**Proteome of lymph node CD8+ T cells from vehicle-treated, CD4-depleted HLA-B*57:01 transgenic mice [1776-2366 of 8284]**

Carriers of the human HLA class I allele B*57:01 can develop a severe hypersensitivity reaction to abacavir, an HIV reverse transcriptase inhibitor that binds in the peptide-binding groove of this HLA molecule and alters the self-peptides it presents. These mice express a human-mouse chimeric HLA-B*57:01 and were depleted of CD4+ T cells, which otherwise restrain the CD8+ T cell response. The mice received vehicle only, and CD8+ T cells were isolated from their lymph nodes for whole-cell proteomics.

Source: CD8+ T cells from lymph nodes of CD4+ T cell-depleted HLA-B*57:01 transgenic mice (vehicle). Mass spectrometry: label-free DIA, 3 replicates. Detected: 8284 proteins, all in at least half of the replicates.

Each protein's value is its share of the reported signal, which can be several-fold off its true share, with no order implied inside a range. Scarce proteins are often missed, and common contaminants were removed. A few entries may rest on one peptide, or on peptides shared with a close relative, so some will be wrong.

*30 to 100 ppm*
gene name	protein
Abcb7	Iron-sulfur clusters transporter ABCB7, mitochondrial
Abcg3	ATP-binding cassette sub-family G member 3
Abhd11	sn-1-specific diacylglycerol lipase ABHD11
Abi1	Abl interactor 1
Abi3	ABI gene family member 3
Acaca	Acetyl-CoA carboxylase 1
Acap1	Arf-GAP with coiled-coil, ANK repeat and PH domain-containing protein 1
Acot13	Acyl-coenzyme A thioesterase 13
Acp5	Tartrate-resistant acid phosphatase type 5
Acp6	Lysophosphatidic acid phosphatase type 6
Acss1	Acetyl-coenzyme A synthetase 2-like, mitochondrial
Acss2	Acetyl-coenzyme A synthetase, cytoplasmic
Adnp	Activity-dependent neuroprotector homeobox protein
Agpat1	1-acyl-sn-glycerol-3-phosphate acyltransferase alpha
Akr1c13	Aldo-keto reductase family 1 member C13
Akt2	RAC-beta serine/threonine-protein kinase
Alad	Delta-aminolevulinic acid dehydratase
Aldh1b1	Aldehyde dehydrogenase X, mitochondrial
Aldh3a2	Aldehyde dehydrogenase family 3 member A2
Anapc2	Anaphase-promoting complex subunit 2
Ap1g1	AP-1 complex subunit gamma-1
Ap1g2	AP-1 complex subunit gamma-like 2
Ap2b1	AP-2 complex subunit beta
Ap2m1	AP-2 complex subunit mu
Ap3b1	AP-3 complex subunit beta-1
Apoo	MICOS complex subunit Mic26
Arfgap2	ADP-ribosylation factor GTPase-activating protein 2
Arhgap27	Rho GTPase-activating protein 27
Arhgef12	Rho guanine nucleotide exchange factor 12
Arhgef18	Rho guanine nucleotide exchange factor 18
Arrb1	Beta-arrestin-1
Asah1	Acid ceramidase
Aspscr1	Tether containing UBX domain for GLUT4
Atp11c	Phospholipid-transporting ATPase 11C
Atp1b1	Sodium/potassium-transporting ATPase subunit beta-1
Atp1b3	Sodium/potassium-transporting ATPase subunit beta-3
Atp6v1d	V-type proton ATPase subunit D
Atp6v1e1	V-type proton ATPase subunit E 1
Auh	Methylglutaconyl-CoA hydratase, mitochondrial
Bcap29	B-cell receptor-associated protein 29
Bcl11b	B-cell lymphoma/leukemia 11B
Bcl2l13	Bcl-2-like protein 13
Bcor	BCL-6 corepressor
Bin1	Myc box-dependent-interacting protein 1
Blvrb	Flavin reductase (NADPH)
Bop1	Ribosome biogenesis protein BOP1
Bpnt1	3'(2'),5'-bisphosphate nucleotidase 1
Brcc3	Lys-63-specific deubiquitinase BRCC36
Brd2	Bromodomain-containing protein 2
Brd3	Bromodomain-containing protein 3
Brd4	Bromodomain-containing protein 4
Calu	Calumenin
Capn2	Calpain-2 catalytic subunit
Card11	Caspase recruitment domain-containing protein 11
Casp2	Caspase-2
Ccdc12	Coiled-coil domain-containing protein 12
Ccdc124	Coiled-coil domain-containing protein 124
Ccdc88b	Coiled-coil domain-containing protein 88B
Ccm2	Cerebral cavernous malformations protein 2 homolog
Cd2	T-cell surface antigen CD2
Cd2ap	CD2-associated protein
Cdc16	Cell division cycle protein 16 homolog
Cdc40	Pre-mRNA-processing factor 17
Cdc73	Parafibromin
Cdk2ap1/Cdk2ap2	Cyclin-dependent kinase 2-associated protein 1
Celf1	CUGBP Elav-like family member 1
Cetn2	Centrin-2
Cfdp1	Craniofacial development protein 1
Chchd2	Coiled-coil-helix-coiled-coil-helix domain-containing protein 2
Chd2	Chromodomain-helicase-DNA-binding protein 2
Cherp	Calcium homeostasis endoplasmic reticulum protein
Chordc1	Cysteine and histidine-rich domain-containing protein 1
Ciao1	Probable cytosolic iron-sulfur protein assembly protein CIAO1
Ciao2a	Cytosolic iron-sulfur assembly component 2A
Cirbp	Cold-inducible RNA-binding protein
Clip1	CAP-Gly domain-containing linker protein 1
Clybl	Citramalyl-CoA lyase, mitochondrial
Cmah	Cytidine monophosphate-N-acetylneuraminic acid hydroxylase
Cnot1	CCR4-NOT transcription complex subunit 1
Cnot10	CCR4-NOT transcription complex subunit 10
Cnot2	CCR4-NOT transcription complex subunit 2
Cnpy2	Protein canopy homolog 2
Coa3	Cytochrome c oxidase assembly factor 3 homolog, mitochondrial
Commd2	COMM domain-containing protein 2
Cops2	COP9 signalosome complex subunit 2
Cox6a1	Cytochrome c oxidase subunit 6A1, mitochondrial
Cpsf4	Cleavage and polyadenylation specificity factor subunit 4
Creb1	Cyclic AMP-responsive element-binding protein 1
Crnkl1	Crooked neck-like protein 1
Csde1	Cold shock domain-containing protein E1
Csnk2a2	Casein kinase II subunit alpha'
Ctbp1	C-terminal-binding protein 1
Ctdp1	RNA polymerase II subunit A C-terminal domain phosphatase
Ctps2	CTP synthase 2
Ctsl	Procathepsin L
Cul4b	Cullin-4B
Cul5	Cullin-5
Cyb5r3	NADH-cytochrome b5 reductase 3
Cyth1	Cytohesin-1
Dbr1	Lariat debranching enzyme
Dcaf13	DDB1- and CUL4-associated factor 13
Dctn1	Dynactin subunit 1
Dctn3	Dynactin subunit 3
Ddx31	ATP-dependent DNA helicase DDX31
Ddx41	Probable ATP-dependent RNA helicase DDX41
Ddx50	ATP-dependent RNA helicase DDX50
Ddx51	ATP-dependent RNA helicase DDX51
Ddx52	Probable ATP-dependent RNA helicase DDX52
Ddx56	Probable ATP-dependent RNA helicase DDX56
Derl1	Derlin-1
Dhrs1	Dehydrogenase/reductase SDR family member 1
Dhx8	ATP-dependent RNA helicase DHX8
Dimt1	Dimethyladenosine transferase
Dis3l2	DIS3-like exonuclease 2
Dnaja3	DnaJ homolog subfamily A member 3, mitochondrial
Dnm1l	Dynamin-1-like protein
Dpf2	Zinc finger protein ubi-d4
Drg2	Developmentally-regulated GTP-binding protein 2
Dstn	Destrin
Dtx2	Probable E3 ubiquitin-protein ligase DTX2
Dus3l	tRNA-dihydrouridine(47) synthase [NAD(P)(+)]-like
Dynll2	Dynein light chain 2, cytoplasmic
Ecpas	Proteasome adapter and scaffold protein ECM29
Edc3	Enhancer of mRNA-decapping protein 3
Eif3j1/Eif3j2	Eukaryotic translation initiation factor 3 subunit J-A
Elac2	Zinc phosphodiesterase ELAC protein 2
Elf2	ETS-related transcription factor Elf-2
Emc1	ER membrane protein complex subunit 1
Emc4	ER membrane protein complex subunit 4
Eml3	Echinoderm microtubule-associated protein-like 3
Eogt	EGF domain-specific O-linked N-acetylglucosamine transferase
Ep400	E1A-binding protein p400
Epb41	Protein 4.1
Eps15	Epidermal growth factor receptor substrate 15
Ero1a	ERO1-like protein alpha
Erp44	Endoplasmic reticulum resident protein 44
Ethe1	Persulfide dioxygenase ETHE1, mitochondrial
Exosc1	Exosome complex component CSL4
Exosc9	Exosome complex component RRP45
Faf2	FAS-associated factor 2
Fam50a	Protein FAM50A
Fbxo22	F-box only protein 22
Fnta	Protein farnesyltransferase/geranylgeranyltransferase type-1 subunit alpha
Ftsj3	pre-rRNA 2'-O-ribose RNA methyltransferase FTSJ3
Gabpa	GA-binding protein alpha chain
Gak	Cyclin-G-associated kinase
Gatad2a	Transcriptional repressor p66 alpha
Gatad2b	Transcriptional repressor p66-beta
Gclc	Glutamate--cysteine ligase catalytic subunit
Gcn1	Stalled ribosome sensor GCN1
Gfm1	Elongation factor G, mitochondrial
Gfpt1	Glutamine--fructose-6-phosphate aminotransferase [isomerizing] 1
Ggh	Gamma-glutamyl hydrolase
Gimap5	GTPase IMAP family member 5
Gimap8	GTPase IMAP family member 8
Glb1	Beta-galactosidase
Glipr2	Golgi-associated plant pathogenesis-related protein 1
Gmeb2	Glucocorticoid modulatory element-binding protein 2
Gmip	GEM-interacting protein
Gmppa	Mannose-1-phosphate guanylyltransferase regulatory subunit alpha
Gnl2	Nucleolar GTP-binding protein 2
Gnl3l	Guanine nucleotide-binding protein-like 3-like protein
Gnpnat1	Glucosamine 6-phosphate N-acetyltransferase
Gstk1	Glutathione S-transferase kappa 1
Gtf2b	Transcription initiation factor IIB
Gtf3c1	General transcription factor 3C polypeptide 1
Gtpbp1	GTP-binding protein 1
Gusb	Beta-glucuronidase
H2-Ab1	H-2 class II histocompatibility antigen, A beta chain
Haao	3-hydroxyanthranilate 3,4-dioxygenase
Hagh	Hydroxyacylglutathione hydrolase, mitochondrial
Hddc2	5'-deoxynucleotidase HDDC2
Hectd3	E3 ubiquitin-protein ligase HECTD3
Hemk2	Methyltransferase HEMK2
Herc4	Probable E3 ubiquitin-protein ligase HERC4
Hmbox1	Homeobox-containing protein 1
Hmgb3	High mobility group protein B3
Hsd11b1	11-beta-hydroxysteroid dehydrogenase 1
Hspa1b	Heat shock 70 kDa protein 1B
Iars1	Isoleucine--tRNA ligase, cytoplasmic
Ifi30	Gamma-interferon-inducible lysosomal thiol reductase
Ifit1	Antiviral innate immune response effector IFIT1
Il4i1	L-amino-acid oxidase
Ilk	Scaffold protein ILK
Impdh1	Inosine-5'-monophosphate dehydrogenase 1
Inpp4b	Type II inositol 3,4-bisphosphate 4-phosphatase
Ints1	Integrator complex subunit 1
Ints11	Integrator complex subunit 11
Ints12	Integrator complex subunit 12
Ints3	Integrator complex subunit 3
Ipo7	Importin-7
Ipo9	Importin-9
Iqgap2	Ras GTPase-activating-like protein IQGAP2
Irf2bpl	Probable E3 ubiquitin-protein ligase IRF2BPL
Irf4	Interferon regulatory factor 4
Irgm1	Immunity-related GTPase family M protein 1
Isg15	Ubiquitin-like protein ISG15
Isg20l2	Interferon-stimulated 20 kDa exonuclease-like 2
Itgb1	Integrin beta-1
Itsn2	Intersectin-2
Jade2	E3 ubiquitin-protein ligase Jade-2
Jak1	Tyrosine-protein kinase JAK1
Jpt2	Jupiter microtubule associated homolog 2
Kdm1a	Lysine-specific histone demethylase 1A
Kif18a	Kinesin-like protein KIF18A
Kif2a	Kinesin-like protein KIF2A
Lactb2	Endoribonuclease LACTB2
Lage3	EKC/KEOPS complex subunit Lage3
Lamtor5	Ragulator complex protein LAMTOR5
Lancl1	Glutathione S-transferase LANCL1
Lars1	Leucine--tRNA ligase, cytoplasmic
Leo1	RNA polymerase-associated protein LEO1
Letmd1	LETM1 domain-containing protein 1
Lman1	Protein ERGIC-53
Lrba	Lipopolysaccharide-responsive and beige-like anchor protein
Lrch3	DISP complex protein LRCH3
Lrch4	Leucine-rich repeat and calponin homology domain-containing protein 4
Lsm14a	Protein LSM14 homolog A
Luc7l	Putative RNA-binding protein Luc7-like 1
Luc7l3	Luc7-like protein 3
Macf1	Microtubule-actin cross-linking factor 1, isoforms 1/2/3/4
Macrod1	ADP-ribose glycohydrolase MACROD1
Mad1l1	Mitotic spindle assembly checkpoint protein MAD1
Mak16	Protein MAK16 homolog
Map1s	Microtubule-associated protein 1S
Mark2	Serine/threonine-protein kinase MARK2
Mcat	Malonyl-CoA-acyl carrier protein transacylase, mitochondrial
Mccc1	Methylcrotonoyl-CoA carboxylase subunit alpha, mitochondrial
Mcts1	Malignant T-cell-amplified sequence 1
Med24	Mediator of RNA polymerase II transcription subunit 24
Mettl16	RNA N(6)-adenosine-methyltransferase METTL16
Mgat5	Alpha-1,6-mannosylglycoprotein 6-beta-N-acetylglucosaminyltransferase A
Mink1	Misshapen-like kinase 1
Mios	GATOR2 complex protein MIOS
Mmut	Methylmalonyl-CoA mutase, mitochondrial
Mob3a	MOB kinase activator 3A
Mob4	MOB-like protein phocein
Mocs1	Molybdenum cofactor biosynthesis protein 1
Morc3	MORC family CW-type zinc finger protein 3
Mrpl17	Large ribosomal subunit protein bL17m
Mrpl23	Large ribosomal subunit protein uL23m
Mrpl49	Large ribosomal subunit protein mL49
Mrpl9	Large ribosomal subunit protein bL9m
Mrps17	Small ribosomal subunit protein uS17m
Mrps18a	Large ribosomal subunit protein mL66
Msh2	DNA mismatch repair protein Msh2
Mtnd1	NADH-ubiquinone oxidoreductase chain 1
Mtr	Methionine synthase
Myef2	Myelin expression factor 2
Myh4	Myosin-4
Myo1f	Unconventional myosin-If
Naa35	N-alpha-acetyltransferase 35, NatC auxiliary subunit
Naa50	N-alpha-acetyltransferase 50
Nacc1	Nucleus accumbens-associated protein 1
Naga	Alpha-N-acetylgalactosaminidase
Naxe	NAD(P)H-hydrate epimerase
Ncstn	Nicastrin
Ndc1	Nucleoporin NDC1
Ndufs8	NADH dehydrogenase [ubiquinone] iron-sulfur protein 8, mitochondrial
Ndufv2	NADH dehydrogenase [ubiquinone] flavoprotein 2, mitochondrial
Nek9	Serine/threonine-protein kinase Nek9
Nfatc1	Nuclear factor of activated T-cells, cytoplasmic 1
Nfatc2	Nuclear factor of activated T-cells, cytoplasmic 2
Nfatc2ip	NFATC2-interacting protein
Nfs1	Cysteine desulfurase
Nfyb	Nuclear transcription factor Y subunit beta
Ngly1	Peptide-N(4)-(N-acetyl-beta-glucosaminyl)asparagine amidase
Nifk	MKI67 FHA domain-interacting nucleolar phosphoprotein
Nip7	60S ribosome subunit biogenesis protein NIP7 homolog
Nipsnap2	Protein NipSnap homolog 2
Nisch	Nischarin
Nol8	Nucleolar protein 8
Nomo1	BOS complex subunit NOMO1
Nop10	H/ACA ribonucleoprotein complex subunit 3
Nopchap1	NOP protein chaperone 1
Ntan1	Protein N-terminal asparagine amidohydrolase
Ntaq1	Protein N-terminal glutamine amidohydrolase
Nubp2	Cytosolic Fe-S cluster assembly factor NUBP2
Nudt3	Diphosphoinositol polyphosphate phosphohydrolase 1
Nup107	Nuclear pore complex protein Nup107
Nup188	Nucleoporin NUP188
Nup214	Nuclear pore complex protein Nup214
Nup37	Nucleoporin Nup37
Nup54	Nuclear pore complex protein Nup54
Nup88	Nuclear pore complex protein Nup88
Nxf1	Nuclear RNA export factor 1
Osbp	Oxysterol-binding protein 1
Osbpl9	Oxysterol-binding protein-related protein 9
Paip1	Polyadenylate-binding protein-interacting protein 1
Pak1ip1	p21-activated protein kinase-interacting protein 1
Parvg	Gamma-parvin
Pbrm1	Protein polybromo-1
Pck2	Phosphoenolpyruvate carboxykinase [GTP], mitochondrial
Pde12	2',5'-phosphodiesterase 12
Pdlim5	PDZ and LIM domain protein 5
Pelp1	Proline-, glutamic acid- and leucine-rich protein 1
Pepd	Xaa-Pro dipeptidase
Phf23	PHD finger protein 23
Pik3r1	Phosphatidylinositol 3-kinase regulatory subunit alpha
Pithd1	PITH domain-containing protein 1
Pitpnb	Phosphatidylinositol transfer protein beta isoform
Pkn1	Serine/threonine-protein kinase N1
Plekha2	Pleckstrin homology domain-containing family A member 2
Pnpla7	Patatin-like phospholipase domain-containing protein 7
Poldip3	Polymerase delta-interacting protein 3
Polr2g	DNA-directed RNA polymerase II subunit RPB7
Por	NADPH--cytochrome P450 reductase
Ppan	Suppressor of SWI4 1 homolog
Ppcs	Phosphopantothenate--cysteine ligase
Ppil3	Peptidyl-prolyl cis-trans isomerase-like 3
Ppm1f	Protein phosphatase 1F
Ppm1h	Protein phosphatase 1H
Ppp1r8	Nuclear inhibitor of protein phosphatase 1
Ppp4r3a	Serine/threonine-protein phosphatase 4 regulatory subunit 3A
Ppp6r1	Serine/threonine-protein phosphatase 6 regulatory subunit 1
Prkcq	Protein kinase C theta type
Psmb6	Proteasome subunit beta type-6
Psmd7	26S proteasome non-ATPase regulatory subunit 7
Ptges3	Prostaglandin E synthase 3
Ptk2b	Protein-tyrosine kinase 2-beta
Ptpa	Serine/threonine-protein phosphatase 2A activator
Pwp2	Periodic tryptophan protein 2 homolog
Q8VE95	UPF0598 protein C8orf82 homolog
Qrich1	Transcriptional regulator QRICH1
Rab5b	Ras-related protein Rab-5B
Rab8a	Ras-related protein Rab-8A
Rabep2	Rab GTPase-binding effector protein 2
Rad1	Cell cycle checkpoint protein RAD1
Rap1gds1	Rap1 GTPase-GDP dissociation stimulator 1
Rassf5	Ras association domain-containing protein 5
Rbbp5	Retinoblastoma-binding protein 5
Rbm12	RNA-binding protein 12
Rbmx	RNA-binding motif protein, X chromosome
Rcl1	RNA 3'-terminal phosphate cyclase-like protein
Rcn3	Reticulocalbin-3
Rexo4	RNA exonuclease 4
Rfc4	Replication factor C subunit 4
Rfx5	DNA-binding protein Rfx5
Ric8a	Chaperone Ric-8A
Riok1	Serine/threonine-protein kinase RIO1
Riox2	Ribosomal oxygenase 2
Ripk3	Receptor-interacting serine/threonine-protein kinase 3
Ripor2	Rho family-interacting cell polarization regulator 2
Rnf40	E3 ubiquitin-protein ligase BRE1B
Rngtt	mRNA-capping enzyme
Rock1	Rho-associated protein kinase 1
Rpe	Ribulose-phosphate 3-epimerase
Rpia	Ribose-5-phosphate isomerase
Rpl7l1	Large ribosomal subunit protein uL30-like 1
Rps15	Small ribosomal subunit protein uS19
Rraga	Ras-related GTP-binding protein A
Rrbp1	Ribosome-binding protein 1
Rrp15	RRP15-like protein
Rrp7a	Ribosomal RNA-processing protein 7 homolog A
Rsbn1	Lysine-specific demethylase 9
Runx3	Runt-related transcription factor 3
Sacm1l	Phosphatidylinositol-3-phosphatase SAC1
Sar1a	Small COPII coat GTPase SAR1A
Sbf1	Myotubularin-related protein 5
Scamp3	Secretory carrier-associated membrane protein 3
Scfd1	Sec1 family domain-containing protein 1
Scly	Selenocysteine lyase
Sco1	Protein SCO1 homolog, mitochondrial
Sec11c	Signal peptidase complex catalytic subunit SEC11C
Sec31a	Protein transport protein Sec31A
Septin2	Septin-2
Serpina1b	Alpha-1-antitrypsin 1-2
Setd3	Actin-histidine N-methyltransferase
Sf3a2	Splicing factor 3A subunit 2
Sgpl1	Sphingosine-1-phosphate lyase 1
Sh3glb2	Endophilin-B2
Shmt1	Serine hydroxymethyltransferase, cytosolic
Shpk	Sedoheptulokinase
Shq1	Protein SHQ1 homolog
Sigmar1	Sigma non-opioid intracellular receptor 1
Sipa1	Signal-induced proliferation-associated protein 1
Sirt7	NAD-dependent protein deacetylase sirtuin-7
Sit1	Signaling threshold-regulating transmembrane adapter 1
Skic2	Superkiller complex protein 2
Slc12a7	Solute carrier family 12 member 7
Slc15a4	Solute carrier family 15 member 4
Slc25a13	Electrogenic aspartate/glutamate antiporter SLC25A13, mitochondrial
Slc25a24	Mitochondrial adenyl nucleotide antiporter SLC25A24
Slc3a2	Amino acid transporter heavy chain SLC3A2
Slfn9	Schlafen family member 9
Sltm	SAFB-like transcription modulator
Smarca2	SWI/SNF-related matrix-associated actin-dependent regulator of chromatin subfamily A member 2
Smarcc1	SWI/SNF complex subunit SMARCC1
Smc4	Structural maintenance of chromosomes protein 4
Snx12	Sorting nexin-12
Snx17	Sorting nexin-17
Snx27	Sorting nexin-27
Ss18	Protein SSXT
Ssbp2	Single-stranded DNA-binding protein 2
Stat6	Signal transducer and transcription activator 6
Stmn2	Stathmin-2
Stoml2	Stomatin-like protein 2, mitochondrial
Strap	Serine-threonine kinase receptor-associated protein
Stx7	Syntaxin-7
Sugp1	SURP and G-patch domain-containing protein 1
Sumo1	Small ubiquitin-related modifier 1
Supt6h	Transcription elongation factor SPT6
Surf4	Surfeit locus protein 4
Tamm41	Phosphatidate cytidylyltransferase, mitochondrial
Tars2	Threonine--tRNA ligase, mitochondrial
Tbcb	Tubulin-folding cofactor B
Tbcc	Tubulin-specific chaperone C
Tbrg4	FAST kinase domain-containing protein 4
Tf	Serotransferrin
Tgfb1	Transforming growth factor beta-1 proprotein
Timm44	Mitochondrial import inner membrane translocase subunit TIM44
Tiprl	TIP41-like protein
Tle3	Transducin-like enhancer protein 3
Tmem254	Transmembrane protein 254
Tmem258	Dolichyl-diphosphooligosaccharide--protein glycosyltransferase subunit TMEM258
Tomm34	Mitochondrial import receptor subunit TOM34
Tpp1	Tripeptidyl-peptidase 1
Trac	T-cell receptor alpha chain constant
Tradd	Tumor necrosis factor receptor type 1-associated DEATH domain protein
Traf3ip3	TRAF3-interacting JNK-activating modulator
Tram1	Translocating chain-associated membrane protein 1
Trim33	E3 ubiquitin-protein ligase TRIM33
Trmt10c	tRNA methyltransferase 10 homolog C
Trpv2	Transient receptor potential cation channel subfamily V member 2
Trrap	Transformation/transcription domain-associated protein
Tsfm	Elongation factor Ts, mitochondrial
Tspo	Translocator protein
Txn2	Thioredoxin, mitochondrial
Txndc5	Thioredoxin domain-containing protein 5
U2af1	Splicing factor U2AF 35 kDa subunit
Uba3	NEDD8-activating enzyme E1 catalytic subunit
Uba5	Ubiquitin-like modifier-activating enzyme 5
Uba6	Ubiquitin-like modifier-activating enzyme 6
Ubap2l	Ubiquitin-associated protein 2-like
Ube2q1	Ubiquitin-conjugating enzyme E2 Q1
Ube2v2	Ubiquitin-conjugating enzyme E2 variant 2
Ube3a	Ubiquitin-protein ligase E3A
Ubqln2	Ubiquilin-2
Ubr4	E3 ubiquitin-protein ligase UBR4
Uchl3	Ubiquitin carboxyl-terminal hydrolase isozyme L3
Ufd1	Ubiquitin recognition factor in ER-associated degradation protein 1
Ugp2	UTP--glucose-1-phosphate uridylyltransferase
Unc13d	Protein unc-13 homolog D
Upf1	Regulator of nonsense transcripts 1
Uqcr10	Cytochrome b-c1 complex subunit 9
Uqcrh	Cytochrome b-c1 complex subunit 6, mitochondrial
Uso1	General vesicular transport factor p115
Utp11	Probable U3 small nucleolar RNA-associated protein 11
Utp15	U3 small nucleolar RNA-associated protein 15 homolog
Utp20	Small subunit processome component 20 homolog
Utp23	rRNA-processing protein UTP23 homolog
Utp4	U3 small nucleolar RNA-associated protein 4 homolog
Utp6	U3 small nucleolar RNA-associated protein 6 homolog
Vars2	Valine--tRNA ligase, mitochondrial
Vbp1	Prefoldin subunit 3
Vcpip1	Deubiquitinating protein VCPIP1
Virma	Protein virilizer homolog
Vps28	Vacuolar protein sorting-associated protein 28 homolog
Vps29	Vacuolar protein sorting-associated protein 29
Vps39	Vam6/Vps39-like protein
Vps4b	Vacuolar protein sorting-associated protein 4B
Vps72	Vacuolar protein sorting-associated protein 72 homolog
Vta1	Vacuolar protein sorting-associated protein VTA1 homolog
Vwa5a	von Willebrand factor A domain-containing protein 5A
Wac	WW domain-containing adapter protein with coiled-coil
Wdr37	WD repeat-containing protein 37
Wdr77	Methylosome protein WDR77
Xab2	Pre-mRNA-splicing factor SYF1
Yme1l1	ATP-dependent zinc metalloprotease YME1L1
Ythdc1	YTH domain-containing protein 1
Zcchc8	Zinc finger CCHC domain-containing protein 8
Zfp36l1	mRNA decay activator protein ZFP36L1
Znf22	Zinc finger protein 22

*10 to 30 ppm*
gene name	description
Aip	AH receptor-interacting protein
Ap2s1	AP-2 complex subunit sigma
Ap3m1	AP-3 complex subunit mu-1
Appl1	DCC-interacting protein 13-alpha
Aqr	RNA helicase aquarius
Arf4	ADP-ribosylation factor 4
Arhgap17	Rho GTPase-activating protein 17
Ash2l	Set1/Ash2 histone methyltransferase complex subunit ASH2
Asl	Argininosuccinate lyase
Avl9	Late secretory pathway protein AVL9 homolog
Cars1	Cysteine--tRNA ligase, cytoplasmic
Casp3	Caspase-3
Cbll1	E3 ubiquitin-protein ligase Hakai
Ccdc22	Coiled-coil domain-containing protein 22
Ccdc9	Coiled-coil domain-containing protein 9
Cd209b	CD209 antigen-like protein B
Cdc123	Translation initiation factor eIF2 assembly protein
Cdk11b	Cyclin-dependent kinase 11B
Ciapin1	Anamorsin
Ckap5	Cytoskeleton-associated protein 5
Cmtr1	Cap-specific mRNA (nucleoside-2'-O-)-methyltransferase 1
Cnpy4	Protein canopy homolog 4
Copg2	Coatomer subunit gamma-2
Coq9	Ubiquinone biosynthesis protein COQ9, mitochondrial
Cutc	Copper homeostasis protein cutC homolog
Dck	Deoxycytidine kinase
Dctn4	Dynactin subunit 4
Dctn5	Dynactin subunit 5
Dennd2d	DENN domain-containing protein 2D
Dennd4b	DENN domain-containing protein 4B
Derl2	Derlin-2
Dgkz	Diacylglycerol kinase zeta
Dhcr7	7-dehydrocholesterol reductase
Dhx36	ATP-dependent DNA/RNA helicase DHX36
Dnah17	Dynein axonemal heavy chain 17
Dpp9	Dipeptidyl peptidase 9
Elovl5	Very long chain fatty acid elongase 5
Elp3	Elongator complex protein 3
FAM120A	Constitutive coactivator of PPAR-gamma-like protein 1
Galnt1	Polypeptide N-acetylgalactosaminyltransferase 1
Gapvd1	GTPase-activating protein and VPS9 domain-containing protein 1
Gramd2b	GRAM domain-containing protein 2B
Gsdmd	Gasdermin-D
Gss	Glutathione synthetase
Gsto1	Glutathione S-transferase omega-1
Hsd17b11	Estradiol 17-beta-dehydrogenase 11
Igbp1	Immunoglobulin-binding protein 1
Ino80	Chromatin-remodeling ATPase INO80
Ints6	Integrator complex subunit 6
Itk	Tyrosine-protein kinase ITK/TSK
Kdm2a	Lysine-specific demethylase 2A
Lims1	LIM and senescent cell antigen-like-containing domain protein 1
Lipa	Lysosomal acid lipase/cholesteryl ester hydrolase
Lsm8	U6 snRNA-associated Sm-like protein LSm8
Map2k6	Dual specificity mitogen-activated protein kinase kinase 6
Med1	Mediator of RNA polymerase II transcription subunit 1
Mia2	Melanoma inhibitory activity protein 2
Mrpl30	Large ribosomal subunit protein uL30m
Mrpl39	Large ribosomal subunit protein mL39
Mrps23	Small ribosomal subunit protein mS23
Msra	Mitochondrial peptide methionine sulfoxide reductase
Mto1	5-taurinomethyluridine-[tRNA] synthase subunit MTO1, mitochondrial
Mtx2	Metaxin-2
Ndufs7	NADH dehydrogenase [ubiquinone] iron-sulfur protein 7, mitochondrial
Nipbl	Nipped-B-like protein
Nop14	Nucleolar protein 14
Oas3	2'-5'-oligoadenylate synthase 3
Ogfr	Opioid growth factor receptor
Pcyox1	Prenylcysteine oxidase 1
Pgm3	Phosphoacetylglucosamine mutase
Plbd1	Phospholipase B-like 1
Ppp1r9b	Neurabin-2
Ppp3r1	Calcineurin subunit B type 1
Prpf38b	Pre-mRNA-splicing factor 38B
Prpsap2	Phosphoribosyl pyrophosphate synthase-associated protein 2
Prrc2a	Protein PRRC2A
Prrc2c	Protein PRRC2C
Psmb5	Proteasome subunit beta type-5
Ptgr3	Prostaglandin reductase-3
Ptprs	Receptor-type tyrosine-protein phosphatase S
Pus10	tRNA pseudouridine synthase Pus10
Rab27a	Ras-related protein Rab-27A
Rad50	DNA repair protein RAD50
Rala	Ras-related protein Ral-A
Rap2c	Ras-related protein Rap-2c
Rars2	Probable arginine--tRNA ligase, mitochondrial
Rbbp6	E3 ubiquitin-protein ligase RBBP6
Rcn2	Reticulocalbin-2
Rdh14	Retinol dehydrogenase 14
Rfc2	Replication factor C subunit 2
Rfk	Riboflavin kinase
Rhoh	Rho-related GTP-binding protein RhoH
Rpf2	Ribosome production factor 2 homolog
Rps6ka1	Ribosomal protein S6 kinase alpha-1
Rtn4	Reticulon-4
Setd1a	Histone-lysine N-methyltransferase SETD1A
Smarcd1	SWI/SNF-related matrix-associated actin-dependent regulator of chromatin subfamily D member 1
Snu13	NHP2-like protein 1
Suz12	Polycomb protein Suz12
Taf5	Transcription initiation factor TFIID subunit 5
Tfip11	Tuftelin-interacting protein 11
Trmt5	tRNA (guanine(37)-N(1))-methyltransferase
Trp53i11	Tumor protein p53-inducible protein 11
Tubg1	Tubulin gamma-1 chain
Uap1l1	UDP-N-acetylhexosamine pyrophosphorylase-like protein 1
Unc119b	Protein unc-119 homolog B
Usp24	Ubiquitin carboxyl-terminal hydrolase 24
Usp47	Ubiquitin carboxyl-terminal hydrolase 47
Utp18	U3 small nucleolar RNA-associated protein 18 homolog
Vac14	Protein VAC14 homolog
Vapb	Vesicle-associated membrane protein-associated protein B
Washc3	WASH complex subunit 3
Wbp2	WW domain-binding protein 2
Wdr3	WD repeat-containing protein 3
Wdr4	tRNA (guanine-N(7)-)-methyltransferase non-catalytic subunit WDR4
Ykt6	Synaptobrevin homolog YKT6
Zc3h11a	Zinc finger CCCH domain-containing protein 11A
Znf574	Zinc finger protein 574